## Helix-turn-helix domain-containing protein (ZMO0922), Zymomonas mobilis

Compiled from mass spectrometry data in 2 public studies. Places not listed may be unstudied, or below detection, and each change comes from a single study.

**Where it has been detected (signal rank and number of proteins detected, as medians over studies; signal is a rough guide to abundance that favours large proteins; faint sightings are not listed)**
- cultured cells [#1100 of 1700 (1 study)]

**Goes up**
- 0.8 M ethanol vs untreated minimal medium [Zymomonas mobilis ZM4 cultures grown anaerobically]: 2x (n=3)
- 0.1 M isobutanol vs untreated minimal medium [Zymomonas mobilis ZM4 cultures grown anaerobically]: 1.5x (n=4)
- 0.15 M isobutanol vs untreated minimal medium [Zymomonas mobilis ZM4 cultures grown anaerobically]: 2.7x (n=4)